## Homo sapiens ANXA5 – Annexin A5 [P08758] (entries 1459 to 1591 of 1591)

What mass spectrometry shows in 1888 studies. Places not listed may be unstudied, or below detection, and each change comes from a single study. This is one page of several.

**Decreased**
• fixed for 24 h (0.3) vs fresh [single human MDA cells]: 2× (n=19)
• fixed for 24 h (1) vs fresh [single human MDA cells]: 2.2× (n=19)
• 500 nM brequinar (7 days) vs DMSO [human PaTu-8902 pancreatic cancer cells]: 1.5× (n=3)
• long-term zinc treatment vs untreated [human PC-3 prostate cancer cells]: 2.5× (n=3)
• SiO2 nanoparticles (25 µg/mL, 48 h) vs untreated [conditioned medium of term human placental explants]: 14× (n=4)
• signet ring carcinoma cells vs non-cancerous epithelial cells [laser-microdissected cells from formalin-fixed prostate tissue of a patient with signet ring cell carcinoma]: 2.1× (n=3)
• castration-resistant VCaP-CR vs hormone-naive VCaP tumours [orthotopic tumours from human VCaP prostate cancer cells grown in the prostate of male nude mice]: 2.7× (n=3)
• enlarged cells vs contact-inhibited cells, both in palbociclib for 6 days [human RPE1 cells arrested in G1 with palbociclib]: 1.5× (n=3)
• retinoic acid in 10% FBS for 6 days vs undifferentiated [human SH-SY5Y neuroblastoma cells]: 1.8× (n=3)
• 7 days after wounding vs 1 day after wounding [full-thickness skin biopsies from leg wounds of healthy older adults]: 1.6× (n=14)
• synovial sarcoma vs undifferentiated pleomorphic sarcoma [formalin-fixed paraffin-embedded soft tissue sarcoma tumours from patients]: 1.7× (n=8)
• periprosthetic joint infection vs non-infectious arthroplasty failure [sonicate fluid from arthroplasty components removed at revision surgery from people]: 2.5× (n=24)
• 4 days vs 0 min of differentiation [human pluripotent stem cells differentiating into cerebral organoids]: 1.4× (n=4)
• 8 days vs 0 min of differentiation [human pluripotent stem cells differentiating into cerebral organoids]: 1.4× (n=4)
• chronic vs acute stimulation at day 8 [in vitro stimulated primary human T cells]: 1.9× (n=3)
• TNF plus Smac mimetic plus IDN-6556 (3 h) vs untreated [culture supernatant of human U937 cells]: 6.1× (n=4)
• IDN-6556 added to TNF plus Smac mimetic (3 h) [culture supernatant of human U937 cells]: 2.9× (n=4)
• TNF plus Smac mimetic plus IDN-6556 (7 h) vs untreated [culture supernatant of human U937 cells]: 10× (n=4)
• IDN-6556 added to TNF plus Smac mimetic (7 h) [culture supernatant of human U937 cells]: 4.4× (n=4)
• TBXT-inhibiting DARPin D4 vs control DARPin E3_5, both with non-targeting sgRNA [human UM-Chor1 chordoma cells expressing Cas9]: 2× (n=3)
• recipients 4 weeks after transplantation vs donors before transplantation [urine of people in living kidney transplantation]: 1.6× (n=23)
• recipients 1 year after transplantation vs donors before transplantation [urine of people in living kidney transplantation]: 1.9× (n=4)
• reconditioning with whole blood vs decellularized [tissue-engineered human veins]: 1.5× (n=15)
• etoposide-resistant WERI-ETOR vs parental WERI-RB1 [human WERI-RB1 retinoblastoma cells]: 1.6× (n=5)

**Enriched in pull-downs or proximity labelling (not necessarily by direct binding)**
• FLAG-AK2 pull-down vs empty vector pull-down, both SDA crosslinked in cells [anti-FLAG pull-downs from human 293 cells transfected with FLAG-AK2 vs anti-FLAG pull-downs from human 293 cells transfected with empty vector]: 2.9× (n=3)
• HA-SARS-CoV-2 ORF3 pull-down vs control pull-down [anti-HA pull-downs from human A549 cells expressing HA-tagged viral proteins]: 6.8× (n=4)
• extracellular vesicles vs conditioned medium [extracellular vesicles from primary human adipose-derived stem/stromal cells cultured in serum-free medium vs conditioned medium of primary human adipose-derived stem/stromal cells cultured in serum-free medium]: 120× (n=3)
• CLN3-HA pull-down under starvation vs control pull-down [anti-HA immunoprecipitates from human ARPE19 cells with doxycycline-inducible CLN3-HA]: 2.2× (n=3)
• extracellular vesicles vs conditioned medium [extracellular vesicles from primary human dermal fibroblasts cultured in serum-free medium vs conditioned medium of primary human dermal fibroblasts cultured in serum-free medium]: 230× (n=3)
• PP1alpha pull-down vs GFP alone [Strep-Tactin pull-downs from human HEK293 Flp-In T-REx cells stably expressing Strep-HA tagged bait proteins]: 2.5× (n=3)
• 10 µM P4:30 probe vs DMSO without probe [streptavidin pull-downs of probe-labeled proteins from HEK293 cell lysate]: 2.4× (n=4, technical repeats)
• APEX2-ULK1 vs APEX2 alone, both with non-targeting siRNA [APEX2 proximity-labelling streptavidin pull-downs from human HEK293 Flp-In T-REx cells]: 4.8× (n=3)
• hydroxylamine-treated (S-palmitoylated protein enrichment) vs no hydroxylamine control [acyl-biotin exchange streptavidin pull-downs from human HEK293 cells]: 6.7× (n=4)
• TMEM192-3xHA vs TMEM192-2xFLAG IP, in TECPR2 mutant cells [lysosome immunoprecipitations from human 293T cells expressing tagged TMEM192]: 8.3× (n=4)
• alk-16 labelling vs DMSO, both hydroxylamine eluted [click chemistry streptavidin pull-downs (hydroxylamine eluted) from human HEK293T cells]: 5.4× (n=3)
• BioID2-LRRK2 pull-down vs BioID2 tag alone [BioID2 streptavidin pull-downs from human HEK293T cells]: 2.4× (n=9)
• CLIP1-ROS1 pull-down vs empty vector pull-down [affinity purifications from immortalized normal human astrocytes]: 2.3× (n=3)
• ERα BAR vs no-primary-antibody control [BAR pull-downs from human MCF7 cells]: quantified only in ERα BAR (n=3)
• galectin-9 IP vs isotype IgG IP [anti-galectin-9 immunoprecipitates from human monocyte-derived dendritic cells vs anti-IgG isotype control immunoprecipitates from human monocyte-derived dendritic cells]: 26× (n=3)
• IFNAR1-TurboID vs Lyn11-GFP-TurboID, no IFN-α2 [streptavidin pull-downs of biotinylated proteins from human MRC-5/hTERT lung fibroblasts expressing TurboID fusions]: quantified only in IFNAR1 0 min (n=2)
• IFNAR1-TurboID vs Lyn11-GFP-TurboID, both with IFN-α2 for 20 min [streptavidin pull-downs of biotinylated proteins from human MRC-5/hTERT lung fibroblasts expressing TurboID fusions]: quantified only in IFNAR1 20 min (n=3)
• STAT1-TurboID vs TurboID-GFP, no IFN-α2 [streptavidin pull-downs of biotinylated proteins from human MRC-5/hTERT lung fibroblasts expressing TurboID fusions]: 3.3× (n=3)
• STAT1-TurboID vs TurboID-GFP, both with IFN-α2 for 20 min [streptavidin pull-downs of biotinylated proteins from human MRC-5/hTERT lung fibroblasts expressing TurboID fusions]: 2.6× (n=3)
• STAT1-TurboID vs TurboID-GFP, both with IFN-α2 for 120 min [streptavidin pull-downs of biotinylated proteins from human MRC-5/hTERT lung fibroblasts expressing TurboID fusions]: 2.3× (n=3)
• biotin-labelled surface pull-down vs no-biotin control [surface-biotinylated proteins from human NCH82 glioblastoma cells]: quantified only in NCH82 biotin (n=3)
• surface-biotinylated capture vs control capture, hypoxia [streptavidin pull-downs from patient-derived glioblastoma culture U3017MG]: 9.4× (n=3)
• TurboID-TRIM52 pull-down vs TurboID-EGFP pull-down, both with epoxomicin [streptavidin pull-downs of biotinylated proteins from human RKO cells expressing TurboID-TRIM52 vs streptavidin pull-downs of biotinylated proteins from human RKO cells expressing TurboID-EGFP]: 2.9× (n=3)
• APEX2-ULK1 wild type vs APEX2 alone, both tethered to mitochondria [APEX2 proximity-labelling streptavidin pull-downs from human U2OS Flp-In T-REx cells expressing mitochondria-anchored FRB-FIS1]: 4.8× (n=3)
• APEX2-ULK1-K46I vs APEX2 alone, both tethered to mitochondria [APEX2 proximity-labelling streptavidin pull-downs from human U2OS Flp-In T-REx cells expressing mitochondria-anchored FRB-FIS1]: 5.4× (n=3)

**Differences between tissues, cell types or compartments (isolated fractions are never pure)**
• embryonal carcinoma cells vs foreskin fibroblasts [Homo sapiens]: 3.9× lower (n=3)
• late vs early endosomes, infected without amphotericin B [Homo sapiens A549 cells]: 1.7× higher (n=3)
• adipocyte-fraction EVs vs stromal vascular fraction EVs [Homo sapiens extracellular vesicles]: 2.2× higher (n=11)
• primary adipocytes vs stromal vascular fraction [Homo sapiens]: 2.9× higher (n=7)
• amniotic mesenchymal stem cell medium vs amniotic epithelial cell medium [Homo sapiens culture medium]: 2.3× higher (n=3)
• heparin cation exchange peak vs protein extract [guanidine-HCl extracts of thoracic aortic aneurysm tissue from patients]: 2.9× lower (n=4)
• EV-rich SEC fraction vs bulk protein SEC fraction [Homo sapiens ascites]: 130× higher (n=12)
• extracellular vesicles vs neat plasma [Homo sapiens blood plasma]: 34× higher (n=2, technical repeats)
• density fraction 4 (endo-lysosomal-enriched EVs) vs fraction 1 (plasma membrane-enriched EVs) [extracellular vesicles isolated by density gradient from postmortem brain tissue of individuals with Alzheimer's disease]: 1.6× lower (n=8)
• density fraction 8 vs fraction 1 [extracellular vesicles isolated by density gradient from postmortem brain tissue of individuals with Alzheimer's disease]: 2.6× lower (n=5)
• immune-enriched vs tumor-enriched cellular neighborhood [archival FFPE triple-negative breast cancer tissue, laser-microdissected cellular neighborhoods]: 2.6× higher (n=4)
• CAF secretome vs colorectal cancer cell secretome [Homo sapiens culture medium]: 3.6× higher (n=9)
• cancer-associated fibroblasts vs cancer cell lines [Homo sapiens]: 6.7× higher (n=3)
• P1 subpopulation vs unfractionated bulk sEVs [Homo sapiens cardiac progenitor cells extracellular vesicles]: 2.4× higher (n=4)
• P2 subpopulation vs unfractionated bulk sEVs [Homo sapiens cardiac progenitor cells extracellular vesicles]: 1.5× lower (n=4)
• P3 subpopulation vs unfractionated bulk sEVs [Homo sapiens cardiac progenitor cells extracellular vesicles]: 2.2× higher (n=4)
• P1 vs P2 subpopulation [small extracellular vesicles from human cardiac progenitor cell cultures, SEC-separated]: 4.1× higher (n=4)
• P3 vs P2 subpopulation [small extracellular vesicles from human cardiac progenitor cell cultures, SEC-separated]: 3.2× higher (n=4)
• MAIT cells vs non-MAIT CD3+ T cells [FACS-sorted T cell populations from peripheral blood of healthy adult volunteers]: 1.7× higher (n=3)
• MAIT cells vs non-MAIT CD8+ T cells [FACS-sorted T cell populations from peripheral blood of healthy adult volunteers]: 2.5× higher (n=3)
• nucleus vs cytosol, resting cells [Homo sapiens CD4+ T cells]: 5.1× lower (n=3)
• membrane/organelle fraction vs cytosol, resting cells [Homo sapiens CD4+ T cells]: 3.5× lower (n=3)
• artery vs adjacent parenchyma, non-demented control [Homo sapiens]: 2.4× higher (n=4)
• isolated cerebral vessels vs bulk cortical tissue [cortical brain tissue of healthy adult humans]: 5.3× higher (n=4)
• extracellular vesicles vs input CSF [Homo sapiens cerebrospinal fluid]: 100× higher (n=2, technical repeats)
• cortical plate vs ventricular zone [microdissected layers of human developing neocortex]: 4.1× lower (n=4, technical repeats)
• nucleus vs cytoplasm in mock-infected cells [Homo sapiens cultured cells]: 2.2× lower (n=4)
• cultured fibroblasts vs cultured keratinocytes [Homo sapiens]: 2.3× higher (n=5)
• non-vesicular fraction vs small EVs [conditioned medium of human DiFi colorectal cancer cells grown in a 3D hollow-fiber bioreactor]: quantified only in Small EVs (n=4)
• dorsal subventricular zone vs cerebral cortex [formalin-fixed paraffin-embedded mid-gestation human fetal brain tissue (14-16 gestational weeks)]: 3.9× higher (n=6)
• embryonic stem cells vs foreskin fibroblasts [Homo sapiens]: 4.6× lower (n=3)
• fibroblasts vs iPSCs [Homo sapiens]: 6× higher (n=3)
• foreskin fibroblasts vs H9 embryonic stem cells [Homo sapiens]: 3.3× higher (n=3)
• foreskin fibroblasts vs HS980 embryonic stem cells [Homo sapiens]: 3.7× higher (n=3)
• nuclear vs cytoplasmic fraction, mock-infected [Homo sapiens foreskin fibroblasts]: 21× lower (n=3)
• tumor cell regions vs cancer-associated fibroblast regions [Homo sapiens]: 2.1× lower (n=3)
• HCT116 vs HCT15 cells, both with BSA vehicle [Homo sapiens]: 2.1× higher (n=6)
• nuclear fraction vs cytoplasmic fraction [Homo sapiens HEK293F cells]: 18× lower (n=4)
• microsomes vs cell lysate [human HEK293T cells expressing cleavable epitope-tagged SEC61b]: 1.7× lower (n=3)
• hepatic stellate cells vs hepatocytes [Homo sapiens]: 12× higher (n=3)
• HT-29 cells vs iPSCs [Homo sapiens]: 1.5× higher (n=3)
• Huh-7 Lunet hepatoma cells vs HEK293 cells [Homo sapiens]: 2.6× higher (n=4)
• HUVECs vs iPSCs [Homo sapiens]: 3.7× higher (n=3)
• hiPS cells vs HEK293 cells, both carrying inducible KRAB-dCas9 [Homo sapiens]: 1.8× higher (n=3)
• neurites vs somata, wild-type ZNF804A [Homo sapiens iPSC-derived cortical neurons]: 2.2× higher (n=5)
• KURAMOCHI vs OVSAHO cells [Homo sapiens]: 1.8× higher (n=6)
• KURAMOCHI vs NIHOVCAR3 cells [Homo sapiens]: 1.7× higher (n=6)
• KURAMOCHI vs CAOV3 cells [Homo sapiens]: 3.3× higher (n=6)
• CD44-negative GLAST-negative oligodendrocyte-like cells vs CD44-positive GLAST-positive astrocyte-like cells [sorted cells of the IDH1-mutant astrocytoma-derived line LGG275 after growth factor withdrawal]: 1.7× lower (n=3)
• liver sinusoidal endothelial cells vs hepatocytes [Homo sapiens]: 4.3× higher (n=3)
• low-density vs normal-density neutrophils, both from G-CSF-treated donors [Homo sapiens]: 1.9× lower (n=6)
• MoVes vs small EVs [extracellular vesicles from human MDA-MB-231 breast cancer cells]: 1.6× higher (n=3)
• MDA-MB-453 exosomes vs MCF7 exosomes [Homo sapiens extracellular vesicles]: 2.6× lower (n=4)
• monocytes vs CD8+ T cells [Homo sapiens]: 3.5× higher (n=4)
• extracellular vesicle fraction vs soluble factor fraction [serum-free conditioned medium of human MRC5 lung fibroblasts]: 3.9× lower (n=5)
• nucleus vs whole cell input [human neural stem cells]: 2.9× lower (n=4)
• nucleus vs cytosol [human neural stem cells]: 3× lower (n=4)
• hSYN1::dTomato+ neurons vs SOX2::EGFP+ progenitors at day 40 [Homo sapiens]: 1.8× lower (n=3)
• hSYN1::dTomato+ neurons vs SOX2::EGFP+ progenitors at day 60 [Homo sapiens]: 2.2× lower (n=3)
• hSYN1::dTomato+ neurons vs SOX2::EGFP+ progenitors at day 90 [Homo sapiens]: 2.2× lower (n=3)
• hSYN1::dTomato+ neurons vs SOX2::EGFP+ progenitors at day 120 [Homo sapiens]: 1.7× lower (n=3)
• PC3 vs 22RV1 cells, both vehicle controls in full medium [Homo sapiens]: 3.3× higher (n=2)
• regulatory T cells vs conventional CD4+ T cells [Homo sapiens]: 2.2× higher (n=3)
• RKO cells vs iPSCs [Homo sapiens]: 1.9× higher (n=3)
• SCC-25 cells vs HSC-6 cells [Homo sapiens]: 1.8× lower (n=3)
• skull vs pelvis [Homo sapiens]: 2× higher (n=15)
• spinal cord vs cerebral cortex [formalin-fixed paraffin-embedded mid-gestation human fetal brain tissue (14-16 gestational weeks)]: 3.5× higher (n=6)
• small extracellular vesicles vs cell lysate [human SW480 colorectal cancer cells]: 2.8× higher (n=3)
• large extracellular vesicles vs cell lysate [human SW480 colorectal cancer cells]: 2.9× higher (n=3)
• small extracellular vesicles vs cell lysate [human SW620 colorectal cancer cells]: 1.7× higher (n=3)
• large extracellular vesicles vs cell lysate [human SW620 colorectal cancer cells]: 2.4× higher (n=3)
• extruded nanovesicles vs whole cell lysate [Homo sapiens trophectoderm stem cells]: 44× lower (n=5)
• extracellular vesicles vs whole cell lysate [Homo sapiens trophectoderm stem cells]: 2.5× higher (n=6)
• purified myelin vs white matter homogenate [Homo sapiens white matter]: 5.8× lower (n=2)
• white matter vs cortex in control brain [laser-microdissected formalin-fixed post-mortem human brain tissue]: 2.9× higher (n=3)

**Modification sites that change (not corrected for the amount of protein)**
• S135 phosphorylation (P08758): 2 µM rosiglitazone vs solvent control [differentiated human SGBS adipocytes at day 12]: 2.6× higher (n=4)
• S277 phosphorylation (P08758): 10% serum (10 min) vs untreated [human ML-1 cells]: 15× higher (n=4)
• S298 phosphorylation (P08758): 10% serum (10 min) vs untreated [human cardiac myocytes (HCM) in culture]: 2.3× lower (n=4)
• S298 phosphorylation (P08758): 10% serum (10 min) vs untreated [human ML-1 cells]: 1.8× lower (n=4)
• S37 phosphorylation (P08758): 10% serum (10 min) vs untreated [human DLD-1 cells]: 2.2× lower (n=4)
• T118 phosphorylation (P08758): DYRK1B-SFB overexpression (doxycycline, 36 h) vs DYRK1B control line [human RPE1 epithelial cells]: 1.6× lower (n=2)
• T196 phosphorylation (P08758): 10% serum (10 min) vs untreated [human cardiac myocytes (HCM) in culture]: 1.6× lower (n=4)
• Y94 phosphorylation (P08758): osimertinib-resistant AZR3 vs sensitive parental, both DMSO-treated [human H1975 lung adenocarcinoma cells]: 1.6× higher (n=3)
• Y94 tyrosine phosphorylation (P08758): 3-IB-PP1 (15 min) vs DMSO [human TMD8 B-cell lymphoma cells expressing analog-sensitive CSK-T266G]: 1.7× lower (n=2)